PE P-41:6

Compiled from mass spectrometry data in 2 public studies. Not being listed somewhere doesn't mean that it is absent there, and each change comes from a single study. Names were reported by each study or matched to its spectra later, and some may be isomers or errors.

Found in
* blood plasma (Homo sapiens) — 1 study
* frontal cortex (Homo sapiens) — 1 study

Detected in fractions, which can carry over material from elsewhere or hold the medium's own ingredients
* frontal cortex, extracellular vesicles (Homo sapiens) — 1 study